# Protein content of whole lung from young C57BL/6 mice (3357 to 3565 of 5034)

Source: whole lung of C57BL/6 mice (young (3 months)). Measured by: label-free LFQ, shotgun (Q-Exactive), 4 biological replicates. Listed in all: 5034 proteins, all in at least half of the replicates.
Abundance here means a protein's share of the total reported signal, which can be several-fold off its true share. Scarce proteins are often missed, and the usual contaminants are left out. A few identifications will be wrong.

| gene | protein | amount (ppm) | found in |
| --- | --- | --- | --- |
| Il6st | Interleukin-6 receptor subunit beta | 7.1 | 4/4 |
| Chmp1b1/Chmp1b2 | Charged multivesicular body protein 1B1 | 7 | 4/4 |
| C2cd5 | C2 domain-containing protein 5 | 7 | 4/4 |
| Pabpc4 | Polyadenylate-binding protein | 7 | 4/4 |
| Diaph2 | Protein diaphanous homolog 2 | 7 | 4/4 |
| Dcaf8 | DDB1- and CUL4-associated factor 8 | 7 | 4/4 |
| Aox1 | Aldehyde oxidase 1 | 7 | 4/4 |
| Rab32 | Ras-related protein Rab-32 | 7 | 4/4 |
| Ufsp2 | Ufm1-specific protease 2 | 7 | 4/4 |
| Lsm6 | U6 snRNA-associated Sm-like protein LSm6 | 7 | 4/4 |
| Sec24b | SEC24 homolog B, COPII coat complex component | 7 | 4/4 |
| Malrd1 | MAM and LDL-receptor class A domain-containing protein 1 | 7 | 2/4 |
| Tprg1l | Tumor protein p63-regulated gene 1-like protein | 7 | 4/4 |
| Mycbp2 | E3 ubiquitin-protein ligase MYCBP2 | 7 | 4/4 |
| Marf1 | Meiosis regulator and mRNA stability factor 1 | 7 | 4/4 |
| Srbd1 | S1 RNA-binding domain-containing protein 1 | 7 | 4/4 |
| Commd2 | COMM domain-containing protein 2 | 7 | 4/4 |
| Tmtc3 | Protein O-mannosyl-transferase TMTC3 | 6.9 | 4/4 |
| Bag6 | Large proline-rich protein BAG6 | 6.9 | 4/4 |
| Upk3b | Uroplakin-3b | 6.9 | 4/4 |
| Nfyc | Nuclear transcription factor Y subunit gamma | 6.9 | 4/4 |
| Cep131 | Centrosomal protein of 131 kDa | 6.9 | 4/4 |
| Golm2 | Protein GOLM2 | 6.9 | 4/4 |
| Dnajb13 | DnaJ homolog subfamily B member 13 | 6.9 | 4/4 |
| Abcb7 | Iron-sulfur clusters transporter ABCB7, mitochondrial | 6.9 | 4/4 |
| Trappc3 | Trafficking protein particle complex subunit 3 | 6.9 | 4/4 |
| Wdr3 | WD repeat-containing protein 3 | 6.9 | 4/4 |
| Zc3h15 | Zinc finger CCCH domain-containing protein 15 | 6.9 | 4/4 |
| Nme3 | Nucleoside diphosphate kinase 3 | 6.9 | 4/4 |
| Leo1 | RNA polymerase-associated protein LEO1 | 6.9 | 4/4 |
| Rapgef3 | Rap guanine nucleotide exchange factor 3 | 6.9 | 4/4 |
| Plxna1 | Plexin-A1 | 6.9 | 4/4 |
| Tsfm | Elongation factor Ts, mitochondrial | 6.9 | 4/4 |
| Tfrc | Transferrin receptor protein 1 | 6.8 | 4/4 |
| Serpinb9b | Serpin domain-containing protein | 6.8 | 4/4 |
| Ctdspl2 | CTD small phosphatase-like protein 2 | 6.8 | 4/4 |
| Ppp1r21 | Protein phosphatase 1 regulatory subunit 21 | 6.8 | 4/4 |
| Naalad2 | N-acetylated-alpha-linked acidic dipeptidase 2 | 6.8 | 4/4 |
| Prorsd1 | Prolyl-tRNA synthetase associated domain-containing protein 1 | 6.8 | 4/4 |
| Mrps9 | Small ribosomal subunit protein uS9m | 6.8 | 3/4 |
| Arrb2 | Beta-arrestin-2 | 6.8 | 4/4 |
| Ythdf1 | YTH domain-containing family protein 1 | 6.8 | 4/4 |
| Wdr11 | WD repeat-containing protein 11 | 6.8 | 4/4 |
| Lsm3 | U6 snRNA-associated Sm-like protein LSm3 | 6.7 | 4/4 |
| Plin2 | Perilipin-2 | 6.7 | 4/4 |
| Mrrf | Ribosome-recycling factor, mitochondrial | 6.7 | 4/4 |
| Ripk1 | Receptor-interacting serine/threonine-protein kinase 1 | 6.7 | 4/4 |
| Soat1 | Sterol O-acyltransferase 1 | 6.7 | 4/4 |
| Ralgapb | Ral GTPase-activating protein subunit beta | 6.7 | 4/4 |
| Kif27 | Kinesin-like protein KIF27 | 6.7 | 4/4 |
| Thbs3 | Thrombospondin-3 | 6.7 | 4/4 |
| Ppm1a | Protein phosphatase 1A | 6.7 | 4/4 |
| Ppp1r10 | Serine/threonine-protein phosphatase 1 regulatory subunit 10 | 6.7 | 4/4 |
| Aplp2 | Amyloid beta precursor like protein 2 | 6.7 | 4/4 |
| Stk10 | Serine/threonine-protein kinase 10 | 6.7 | 4/4 |
| Scfd2 | Sec1 family domain-containing protein 2 | 6.7 | 4/4 |
| Cox17 | Cytochrome c oxidase copper chaperone | 6.7 | 3/4 |
| Uba6 | Ubiquitin-like modifier-activating enzyme 6 | 6.7 | 4/4 |
| Mmab | Corrinoid adenosyltransferase MMAB | 6.7 | 4/4 |
| Utp18 | U3 small nucleolar RNA-associated protein 18 homolog | 6.7 | 3/4 |
| Gnpnat1 | Glucosamine 6-phosphate N-acetyltransferase | 6.7 | 4/4 |
| Thoc6 | THO complex subunit 6 homolog | 6.6 | 4/4 |
| Lmtk2 | Serine/threonine-protein kinase LMTK2 | 6.6 | 4/4 |
| Klc2 | Kinesin light chain 2 | 6.6 | 4/4 |
| Rab27b | Ras-related protein Rab-27B | 6.6 | 4/4 |
| F2 | Prothrombin | 6.6 | 4/4 |
| Pbdc1 | Protein PBDC1 | 6.6 | 4/4 |
| Taf4 | TATA-box binding protein associated factor 4 | 6.6 | 4/4 |
| Serpina3m | Serine protease inhibitor A3M | 6.6 | 4/4 |
| Arl6ip6 | ADP-ribosylation factor-like protein 6-interacting protein 6 | 6.6 | 4/4 |
| Fam162a | Protein FAM162A | 6.6 | 3/4 |
| Psme3 | Proteasome activator complex subunit 3 | 6.6 | 4/4 |
| Isy1 | Pre-mRNA-splicing factor ISY1 homolog | 6.6 | 4/4 |
| Mapk9 | Mitogen-activated protein kinase 9 | 6.6 | 4/4 |
| Cc2d1b | Coiled-coil and C2 domain-containing protein 1B | 6.6 | 4/4 |
| Tmem109 | Voltage-gated monoatomic cation channel TMEM109 | 6.6 | 4/4 |
| Prune1 | Exopolyphosphatase PRUNE1 | 6.6 | 4/4 |
| Vps16 | Vacuolar protein sorting-associated protein 16 homolog | 6.6 | 4/4 |
| Cdk2ap1 | Cyclin-dependent kinase 2-associated protein 1 | 6.6 | 4/4 |
| Pom121 | Nuclear envelope pore membrane protein POM 121 | 6.6 | 4/4 |
| Cmya5 | Cardiomyopathy-associated protein 5 | 6.5 | 4/4 |
| Lzic | Protein LZIC | 6.5 | 4/4 |
| Myoz1 | Myozenin-1 | 6.5 | 4/4 |
| Pitpnm2 | Membrane-associated phosphatidylinositol transfer protein 2 | 6.5 | 4/4 |
| Prkch | Protein kinase C eta type | 6.5 | 4/4 |
| Usp10 | Ubiquitin carboxyl-terminal hydrolase 10 | 6.5 | 4/4 |
| Sema7a | Semaphorin-7A | 6.5 | 4/4 |
| Usp47 | Ubiquitin carboxyl-terminal hydrolase 47 | 6.5 | 4/4 |
| Pex5l | PEX5-related protein | 6.5 | 3/4 |
| Grk5 | G protein-coupled receptor kinase 5 | 6.5 | 4/4 |
| Cdk9 | Cyclin-dependent kinase 9 | 6.5 | 3/4 |
| Sdr39u1 | Epimerase family protein SDR39U1 | 6.5 | 4/4 |
| Ddt | D-dopachrome decarboxylase | 6.5 | 4/4 |
| Lsm7 | U6 snRNA-associated Sm-like protein LSm7 | 6.5 | 4/4 |
| Trappc2l | Trafficking protein particle complex subunit 2-like protein | 6.5 | 4/4 |
| Pofut1 | GDP-fucose protein O-fucosyltransferase 1 | 6.5 | 4/4 |
| Casp3 | Caspase-3 | 6.5 | 4/4 |
| Wiz | Widely-interspaced zinc finger motifs | 6.5 | 4/4 |
| Denr | Density-regulated protein | 6.5 | 4/4 |
| Plbd2 | Putative phospholipase B-like 2 | 6.5 | 4/4 |
| Prrc2a | Protein PRRC2A | 6.5 | 4/4 |
| Exog | Nuclease EXOG, mitochondrial | 6.5 | 4/4 |
| Plekhf2 | Pleckstrin homology domain-containing family F member 2 | 6.5 | 4/4 |
| Daam2 | Disheveled-associated activator of morphogenesis 2 | 6.5 | 4/4 |
| D8Ertd738e | Leydig cell tumor 10 kDa protein homolog | 6.4 | 3/4 |
| Bckdha | 2-oxoisovalerate dehydrogenase subunit alpha, mitochondrial | 6.4 | 4/4 |
| Vamp2 | Vesicle-associated membrane protein 2 | 6.4 | 3/4 |
| Pgm2l1 | Glucose 1,6-bisphosphate synthase | 6.4 | 4/4 |
| Gys1 | Glycogen [starch] synthase, muscle | 6.4 | 4/4 |
| Rab3a | Ras-related protein Rab-3A | 6.4 | 4/4 |
| Akr1b7 | Aldo-keto reductase family 1 member B7 | 6.4 | 4/4 |
| Pip5k1c | Phosphatidylinositol 4-phosphate 5-kinase type-1 gamma | 6.4 | 4/4 |
| Ncf1 | Neutrophil cytosol factor 1 | 6.4 | 4/4 |
| Uqcc1 | Ubiquinol-cytochrome c reductase complex assembly factor 1 | 6.4 | 4/4 |
| Smarcd1 | SWI/SNF-related matrix-associated actin-dependent regulator of chromatin subfamily D member 1 | 6.4 | 4/4 |
| Pclo | Protein piccolo | 6.4 | 4/4 |
| Sqstm1 | Sequestosome-1 | 6.4 | 4/4 |
| Crlf3 | Cytokine receptor-like factor 3 | 6.4 | 4/4 |
| Ccdc181 | Coiled-coil domain-containing protein 181 | 6.4 | 4/4 |
| Pla2g4a | Cytosolic phospholipase A2 | 6.4 | 4/4 |
| Nt5dc2 | 5'-nucleotidase domain containing 2 | 6.4 | 4/4 |
| Wdr75 | WD repeat-containing protein 75 | 6.4 | 4/4 |
| Wdr46 | WD repeat-containing protein 46 | 6.4 | 4/4 |
| Trmt112 | Multifunctional methyltransferase subunit TRM112-like protein | 6.4 | 4/4 |
| Commd10 | COMM domain-containing protein 10 | 6.4 | 4/4 |
| Akip1 | A-kinase-interacting protein 1 | 6.4 | 4/4 |
| Tekt1 | Tektin-1 | 6.3 | 4/4 |
| Renbp | N-acylglucosamine 2-epimerase | 6.3 | 4/4 |
| Tnc | Tenascin | 6.3 | 4/4 |
| Sco1 | Protein SCO1 homolog, mitochondrial | 6.3 | 3/4 |
| ODAD3 | Outer dynein arm-docking complex subunit 3 | 6.3 | 4/4 |
| Ppp6r3 | Serine/threonine-protein phosphatase 6 regulatory subunit 3 | 6.3 | 4/4 |
| Ppp1r16b | Protein phosphatase 1 regulatory inhibitor subunit 16B | 6.3 | 4/4 |
| Mettl26 | Methyltransferase-like 26 | 6.3 | 4/4 |
| Cfap52 | Cilia- and flagella-associated protein 52 | 6.3 | 3/4 |
| Hnmt | Histamine N-methyltransferase | 6.3 | 4/4 |
| Ssr3 | Translocon-associated protein subunit gamma | 6.3 | 4/4 |
| Heatr5b | HEAT repeat-containing protein 5B | 6.3 | 3/4 |
| Naa50 | N-alpha-acetyltransferase 50 | 6.3 | 4/4 |
| Efl1 | Elongation factor-like GTPase 1 | 6.3 | 4/4 |
| Isoc2a | Isochorismatase domain-containing protein 2A | 6.3 | 4/4 |
| Timm9 | Mitochondrial import inner membrane translocase subunit Tim9 | 6.3 | 4/4 |
| Atl2 | Atlastin-2 | 6.3 | 4/4 |
| Pfas | Phosphoribosylformylglycinamidine synthase | 6.3 | 4/4 |
| Map6 | Microtubule-associated protein 6 | 6.3 | 4/4 |
| Gsk3a | Glycogen synthase kinase-3 alpha | 6.3 | 4/4 |
| Ifit1 | Antiviral innate immune response effector IFIT1 | 6.3 | 4/4 |
| Epcam | Epithelial cell adhesion molecule | 6.3 | 4/4 |
| Rabgap1 | Rab GTPase-activating protein 1 | 6.3 | 4/4 |
| Isyna1 | Inositol-3-phosphate synthase 1 | 6.3 | 4/4 |
| Tbl3 | Transducin beta-like protein 3 | 6.3 | 4/4 |
| Pcp4l1 | Purkinje cell protein 4-like protein 1 | 6.2 | 4/4 |
| Ubxn4 | UBX domain-containing protein 4 | 6.2 | 4/4 |
| Gpx7 | Glutathione peroxidase 7 | 6.2 | 4/4 |
| Vps53 | Vacuolar protein sorting-associated protein 53 homolog | 6.2 | 4/4 |
| Gabpa | GA-binding protein alpha chain | 6.2 | 4/4 |
| Commd9 | COMM domain-containing protein 9 | 6.2 | 4/4 |
| Evl | Ena/VASP-like protein | 6.2 | 4/4 |
| Rbm6 | RNA binding motif protein 6 | 6.2 | 4/4 |
| Pdgfra | Platelet-derived growth factor receptor alpha | 6.2 | 4/4 |
| Cd48 | CD48 antigen | 6.2 | 4/4 |
| Pigs | GPI-anchor transamidase component PIGS | 6.2 | 4/4 |
| Tead1 | Transcriptional enhancer factor TEF-1 | 6.2 | 4/4 |
| Nelfa | Negative elongation factor A | 6.2 | 4/4 |
| Map1s | Microtubule-associated protein 1S | 6.2 | 4/4 |
| Zhx2 | Zinc fingers and homeoboxes protein 2 | 6.2 | 4/4 |
| Stk3 | Serine/threonine-protein kinase 3 | 6.2 | 3/4 |
| Trim72 | Tripartite motif-containing protein 72 | 6.1 | 4/4 |
| Zranb2 | Zinc finger Ran-binding domain-containing protein 2 | 6.1 | 4/4 |
| Spart | Spartin | 6.1 | 3/4 |
| Smpdl3a | Cyclic GMP-AMP phosphodiesterase SMPDL3A | 6.1 | 4/4 |
| Pdxdc1 | Pyridoxal-dependent decarboxylase domain-containing protein 1 | 6.1 | 4/4 |
| Faf2 | FAS-associated factor 2 | 6.1 | 4/4 |
| Gsdmd | Gasdermin-D | 6.1 | 4/4 |
| Uqcc2 | Ubiquinol-cytochrome c reductase complex assembly factor 2 | 6.1 | 4/4 |
| Cwc22 | Pre-mRNA-splicing factor CWC22 homolog | 6.1 | 4/4 |
| Upp1 | Uridine phosphorylase 1 | 6.1 | 4/4 |
| Eipr1 | EARP and GARP complex-interacting protein 1 | 6.1 | 4/4 |
| Nol11 | Nucleolar protein 11 | 6.1 | 4/4 |
| Nsun2 | RNA cytosine C(5)-methyltransferase NSUN2 | 6.1 | 4/4 |
| Tmx2 | Thioredoxin-related transmembrane protein 2 | 6.1 | 4/4 |
| Akna | Microtubule organization protein AKNA | 6.1 | 4/4 |
| Prkcz | Protein kinase C zeta type | 6.1 | 4/4 |
| Txnl4a | Thioredoxin-like protein 4A | 6.1 | 4/4 |
| Ca8 | Carbonic anhydrase-related protein | 6.1 | 4/4 |
| Ap1s1 | AP-1 complex subunit sigma-1A | 6 | 4/4 |
| Cct6b | T-complex protein 1 subunit zeta-2 | 6 | 3/4 |
| Dtd1 | D-aminoacyl-tRNA deacylase 1 | 6 | 4/4 |
| Exoc3l4 | Exocyst complex component 3-like protein 4 | 6 | 4/4 |
| Abraxas2 | BRISC complex subunit Abraxas 2 | 6 | 4/4 |
| Plau | Urokinase-type plasminogen activator | 6 | 4/4 |
| Afap1 | Actin filament-associated protein 1 | 6 | 3/4 |
| Srm | Spermidine synthase | 6 | 4/4 |
| Cep170 | Centrosomal protein of 170 kDa | 6 | 4/4 |
| Enah | Protein enabled homolog | 6 | 4/4 |
| Plekho2 | Pleckstrin homology domain-containing family O member 2 | 6 | 4/4 |
| Nub1 | NEDD8 ultimate buster 1 | 6 | 4/4 |
| Vrk3 | Serine/threonine-protein kinase VRK3 | 6 | 4/4 |
| Fyn | Tyrosine-protein kinase Fyn | 6 | 4/4 |
| Amph | Amphiphysin | 6 | 4/4 |
| Bmp3 | Bone morphogenetic protein 3 | 6 | 4/4 |
| Ncf2 | Neutrophil cytosol factor 2 | 6 | 4/4 |
| Stx6 | Syntaxin-6 | 6 | 4/4 |
| Gja5 | Gap junction alpha-5 protein | 6 | 4/4 |
| Cdc26 | Anaphase-promoting complex subunit CDC26 | 6 | 4/4 |
| Exosc3 | Exosome complex component RRP40 | 5.9 | 4/4 |
| Muc1 | Mucin-1 | 5.9 | 4/4 |
| Samd9l | Sterile alpha motif domain-containing protein 9-like | 5.9 | 4/4 |
| Galm | Galactose mutarotase | 5.9 | 4/4 |